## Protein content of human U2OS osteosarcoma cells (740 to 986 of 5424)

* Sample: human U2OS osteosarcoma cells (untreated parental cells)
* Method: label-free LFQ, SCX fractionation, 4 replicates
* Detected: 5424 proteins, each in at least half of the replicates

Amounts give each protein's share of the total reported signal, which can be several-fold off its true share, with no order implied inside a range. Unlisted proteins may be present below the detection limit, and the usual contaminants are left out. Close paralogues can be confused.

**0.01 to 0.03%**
Gene name,Protein
ABCF2,ATP-binding cassette sub-family F member 2
ACAT1,"Acetyl-CoA acetyltransferase, mitochondrial"
ACIN1,Apoptotic chromatin condensation inducer in the nucleus
ACOT7,Cytosolic acyl coenzyme A thioester hydrolase
ACTL6A,Actin-like protein 6A
ADH5,Alcohol dehydrogenase class-3
ADRM1,Proteasomal ubiquitin receptor ADRM1
AIFM2,Ferroptosis suppressor protein 1
AK2,"Adenylate kinase 2, mitochondrial"
AKR1B1,Aldo-keto reductase family 1 member B1
ALDH2,"Aldehyde dehydrogenase, mitochondrial"
ALDH7A1,Alpha-aminoadipic semialdehyde dehydrogenase
ALDH9A1,4-trimethylaminobutyraldehyde dehydrogenase
ALDOC,Fructose-bisphosphate aldolase C
ALYREF,THO complex subunit 4
ANP32B,Acidic leucine-rich nuclear phosphoprotein 32 family member B
ANXA3,Annexin A3
ANXA7,Annexin A7
AP1B1,AP-1 complex subunit beta-1
AP1G1,AP-1 complex subunit gamma-1
APRT,Adenine phosphoribosyltransferase
ARCN1,Coatomer subunit delta
ASPH,Aspartyl/asparaginyl beta-hydroxylase
ATP5PO,"ATP synthase peripheral stalk subunit OSCP, mitochondrial"
ATP6V1A,V-type proton ATPase catalytic subunit A
ATP6V1E1,V-type proton ATPase subunit E 1
ATPAF1,ATP synthase mitochondrial F1 complex assembly factor 1
ATXN2L,Ataxin-2-like protein
BCLAF1,Bcl-2-associated transcription factor 1
BMS1,Ribosome biogenesis protein BMS1 homolog
BOP1,Ribosome biogenesis protein BOP1
CAPN1,Calpain-1 catalytic subunit
CARS1,"Cysteine--tRNA ligase, cytoplasmic"
CBX5,Chromobox protein homolog 5
CDC5L,Cell division cycle 5-like protein
CHMP4B,Charged multivesicular body protein 4b
CIAPIN1,Anamorsin
CLPTM1,Putative lipid scramblase CLPTM1
COL1A1,Collagen alpha-1(I) chain
COLGALT1,Procollagen galactosyltransferase 1
COX4I1,"Cytochrome c oxidase subunit 4 isoform 1, mitochondrial"
COX5B,"Cytochrome c oxidase subunit 5B, mitochondrial"
CRKL,Crk-like protein
CRYZ,Quinone oxidoreductase
CSRP1,Cysteine and glycine-rich protein 1
CSTF2,Cleavage stimulation factor subunit 2
CTNND1,Catenin delta-1
CUL4A,Cullin-4A
DBI,Acyl-CoA-binding protein
DDX27,Probable ATP-dependent RNA helicase DDX27
DDX42,ATP-dependent RNA helicase DDX42
DDX46,Probable ATP-dependent RNA helicase DDX46
DDX6,Probable ATP-dependent RNA helicase DDX6
DEK,Protein DEK
DIAPH1,Protein diaphanous homolog 1
DLD,"Dihydrolipoyl dehydrogenase, mitochondrial"
DLST,"Dihydrolipoyllysine-residue succinyltransferase component of 2-oxoglutarate dehydrogenase complex, mitochondrial"
DPP3,Dipeptidyl peptidase 3
DRG1,Developmentally-regulated GTP-binding protein 1
DSTN,Destrin
DUT,"Deoxyuridine 5'-triphosphate nucleotidohydrolase, mitochondrial"
DYNLL1,"Dynein light chain 1, cytoplasmic"
EBNA1BP2,Probable rRNA-processing protein EBP2
EFHD2,EF-hand domain-containing protein D2
EHD1,EH domain-containing protein 1
EHD4,EH domain-containing protein 4
EIF3F,Eukaryotic translation initiation factor 3 subunit F
EIF5,Eukaryotic translation initiation factor 5
EIF6,Eukaryotic translation initiation factor 6
ELAVL1,ELAV-like protein 1
ELOB,Elongin-B
ELOC,Elongin-C
EMD,Emerin
ENAH,Protein enabled homolog
ERC1,ELKS/Rab6-interacting/CAST family member 1
ERO1A,ERO1-like protein alpha
EXOSC3,Exosome complex component RRP40
FAM98B,Protein FAM98B
FARSA,Phenylalanine--tRNA ligase alpha subunit
FARSB,Phenylalanine--tRNA ligase beta subunit
FBL,rRNA 2'-O-methyltransferase fibrillarin
FHL2,Four and a half LIM domains protein 2
FKBP1A,Peptidyl-prolyl cis-trans isomerase FKBP1A
FLII,Protein flightless-1 homolog
GALNT2,Polypeptide N-acetylgalactosaminyltransferase 2
GDI1,Rab GDP dissociation inhibitor alpha
GEMIN5,Gem-associated protein 5
GMFB,Glia maturation factor beta
GNAI3,Guanine nucleotide-binding protein G(i) subunit alpha-3
GOLGB1,Golgin subfamily B member 1
GPHN,Gephyrin
GPS1,COP9 signalosome complex subunit 1
GRSF1,G-rich sequence factor 1
GTF2I,General transcription factor II-I
HAT1,Histone acetyltransferase type B catalytic subunit
HCFC1,Host cell factor 1
HM13,Signal peptide peptidase
HMOX2,Heme oxygenase 2
HNRNPH2,Heterogeneous nuclear ribonucleoprotein H2
HP1BP3,Heterochromatin protein 1-binding protein 3
IDE,Insulin-degrading enzyme
ITGA3,Integrin alpha-3
JPT1,Jupiter microtubule associated homolog 1
KIF11,Kinesin-like protein KIF11
KIF4A,Chromosome-associated kinesin KIF4A
LBR,Delta(14)-sterol reductase LBR
LIG1,DNA ligase 1
LSM14B,Protein LSM14 homolog B
LSM3,U6 snRNA-associated Sm-like protein LSm3
LUC7L3,Luc7-like protein 3
MARS1,"Methionine--tRNA ligase, cytoplasmic"
MAT2A,S-adenosylmethionine synthase isoform type-2
MBOAT7,Membrane-bound acylglycerophosphatidylinositol O-acyltransferase MBOAT7
MTAP,S-methyl-5'-thioadenosine phosphorylase
MYOF,Myoferlin
NAA15,"N-alpha-acetyltransferase 15, NatA auxiliary subunit"
NAMPT,Nicotinamide phosphoribosyltransferase
NCAPG,Condensin complex subunit 3
NDC80,Kinetochore protein NDC80 homolog
NDUFS1,"NADH-ubiquinone oxidoreductase 75 kDa subunit, mitochondrial"
NIFK,MKI67 FHA domain-interacting nucleolar phosphoprotein
NLN,"Neurolysin, mitochondrial"
NMT1,Glycylpeptide N-tetradecanoyltransferase 1
NOMO2/NOMO3,BOS complex subunit NOMO2
NPLOC4,Nuclear protein localization protein 4 homolog
NQO1,NAD(P)H dehydrogenase [quinone] 1
NSF,Vesicle-fusing ATPase
NSUN2,RNA cytosine C(5)-methyltransferase NSUN2
NUP205,Nuclear pore complex protein Nup205
NUTF2,Nuclear transport factor 2
OAT,"Ornithine aminotransferase, mitochondrial"
OXSR1,Serine/threonine-protein kinase OSR1
P4HA2,Prolyl 4-hydroxylase subunit alpha-2
PAK2,Serine/threonine-protein kinase PAK 2
PBK,Lymphokine-activated killer T-cell-originated protein kinase
PCNP,PEST proteolytic signal-containing nuclear protein
PDCD5,Programmed cell death protein 5
PDHB,"Pyruvate dehydrogenase E1 component subunit beta, mitochondrial"
PDLIM4,PDZ and LIM domain protein 4
PDS5A,Sister chromatid cohesion protein PDS5 homolog A
PFAS,Phosphoribosylformylglycinamidine synthase
PFDN2,Prefoldin subunit 2
PFDN4,Prefoldin subunit 4
PFKL,"ATP-dependent 6-phosphofructokinase, liver type"
PFN2,Profilin-2
PGM2,Phosphopentomutase
PLAA,Phospholipase A-2-activating protein
PLOD1,"Procollagen-lysine,2-oxoglutarate 5-dioxygenase 1"
PNN,Pinin
PNP,Purine nucleoside phosphorylase
PNPT1,"Polyribonucleotide nucleotidyltransferase 1, mitochondrial"
PODXL,Podocalyxin
POLR2B,DNA-directed RNA polymerase II subunit RPB2
PPIH,Peptidyl-prolyl cis-trans isomerase H
PPP1R14B,Protein phosphatase 1 regulatory subunit 14B
PRPF6,Pre-mRNA-processing factor 6
PRRC2C,Protein PRRC2C
PSIP1,PC4 and SFRS1-interacting protein
PSMA6,Proteasome subunit alpha type-6
PSMB5,Proteasome subunit beta type-5
PSMD14,26S proteasome non-ATPase regulatory subunit 14
PSMD6,26S proteasome non-ATPase regulatory subunit 6
PSMD7,26S proteasome non-ATPase regulatory subunit 7
PSME1,Proteasome activator complex subunit 1
PYGL,"Glycogen phosphorylase, liver form"
RAB1B,Ras-related protein Rab-1B
RAB6A,Ras-related protein Rab-6A
RAD23B,UV excision repair protein RAD23 homolog B
RBM25,RNA-binding protein 25
RBM39,RNA-binding protein 39
RBM8A,RNA-binding protein 8A
RBX1,E3 ubiquitin-protein ligase RBX1
RCN2,Reticulocalbin-2
RDX,Radixin
RECQL,ATP-dependent DNA helicase Q1
REXO2,"Oligoribonuclease, mitochondrial"
RFC2,Replication factor C subunit 2
RFC4,Replication factor C subunit 4
RNMT,mRNA cap guanine-N(7) methyltransferase
RPA1,Replication protein A 70 kDa DNA-binding subunit
RPL32,Large ribosomal subunit protein eL32
RPL36,Large ribosomal subunit protein eL36
RPL38,Large ribosomal subunit protein eL38
RPS15A,Small ribosomal subunit protein uS8
RTRAF,"RNA transcription, translation and transport factor protein"
SAR1A,Small COPII coat GTPase SAR1A
SART1,U4/U6.U5 tri-snRNP-associated protein 1
SEC23A,Protein transport protein Sec23A
SEC24C,Protein transport protein Sec24C
SEC31A,Protein transport protein Sec31A
SF3A3,Splicing factor 3A subunit 3
SF3B4,Splicing factor 3B subunit 4
SLC25A13,"Electrogenic aspartate/glutamate antiporter SLC25A13, mitochondrial"
SLC7A5,Large neutral amino acids transporter small subunit 1
SLK,STE20-like serine/threonine-protein kinase
SMARCC2,SWI/SNF complex subunit SMARCC2
SMCHD1,Structural maintenance of chromosomes flexible hinge domain-containing protein 1
SNRPA,U1 small nuclear ribonucleoprotein A
SNRPA1,U2 small nuclear ribonucleoprotein A'
SNRPD1,Small nuclear ribonucleoprotein Sm D1
SNX2,Sorting nexin-2
SPCS2,Signal peptidase complex subunit 2
SPR,Sepiapterin reductase
SRI,Sorcin
SRSF7,Serine/arginine-rich splicing factor 7
SSBP1,"Single-stranded DNA-binding protein, mitochondrial"
SSR4,Translocon-associated protein subunit delta
STT3A,Dolichyl-diphosphooligosaccharide--protein glycosyltransferase subunit STT3A
SUB1,Activated RNA polymerase II transcriptional coactivator p15
SUCLG2,"Succinate--CoA ligase [GDP-forming] subunit beta, mitochondrial"
SUPT5H,Transcription elongation factor SPT5
TBCA,Tubulin-specific chaperone A
TBCB,Tubulin-folding cofactor B
TCEA1,Transcription elongation factor A protein 1
TIMM44,Mitochondrial import inner membrane translocase subunit TIM44
TJP1,Tight junction protein 1
TK1,"Thymidine kinase, cytosolic"
TMED10,Transmembrane emp24 domain-containing protein 10
TMPO,"Lamina-associated polypeptide 2, isoform alpha"
TMX1,Thioredoxin-related transmembrane protein 1
TNKS1BP1,182 kDa tankyrase-1-binding protein
TOMM70,Mitochondrial import receptor subunit TOM70
TOP1,DNA topoisomerase 1
TPD52L2,Tumor protein D54
TRA2B,Transformer-2 protein homolog beta
TRIM25,E3 ubiquitin/ISG15 ligase TRIM25
TSG101,Tumor susceptibility gene 101 protein
TSN,Translin
TUT4,Terminal uridylyltransferase 4
TWF2,Twinfilin-2
U2AF1/U2AF1L4,Splicing factor U2AF 35 kDa subunit
UAP1,UDP-N-acetylhexosamine pyrophosphorylase
UBE2N,Ubiquitin-conjugating enzyme E2 N
UBQLN1,Ubiquilin-1
UNC45A,Protein unc-45 homolog A
UPF1,Regulator of nonsense transcripts 1
UQCRB,Cytochrome b-c1 complex subunit 7
UQCRC1,"Cytochrome b-c1 complex subunit 1, mitochondrial"
UQCRFS1/UQCRFS1P1,"Cytochrome b-c1 complex subunit Rieske, mitochondrial"
USO1,General vesicular transport factor p115
VAPA,Vesicle-associated membrane protein-associated protein A
VASP,Vasodilator-stimulated phosphoprotein
WARS1,"Tryptophan--tRNA ligase, cytoplasmic"
XPO5,Exportin-5
ZNF185,Zinc finger protein 185
ZNF638,Zinc finger protein 638
ZYX,Zyxin